== Inpp4b, Type II inositol 3,4-bisphosphate 4-phosphatase, Rattus norvegicus ==

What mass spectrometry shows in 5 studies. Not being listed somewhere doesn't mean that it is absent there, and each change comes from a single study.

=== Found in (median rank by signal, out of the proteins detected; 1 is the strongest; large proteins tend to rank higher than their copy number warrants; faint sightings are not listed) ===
- heart: #2200 of 6500 (2 studies, 840 to 3600)
- right ventricle: #3000 of 5300 (1 study)
- left ventricle: #3300 of 5400 (1 study)
- spinal cord: #3900 of 7100 (1 study)
- left atrium: #3500 of 5600 (1 study)
- right atrium: #3700 of 5700 (1 study)
- INS-1E cells: #7000 of 10000 (1 study)

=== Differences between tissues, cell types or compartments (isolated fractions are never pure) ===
- Rattus norvegicus INS-1E cells | cytoplasm vs total lysate | 2.1-fold higher (n=3)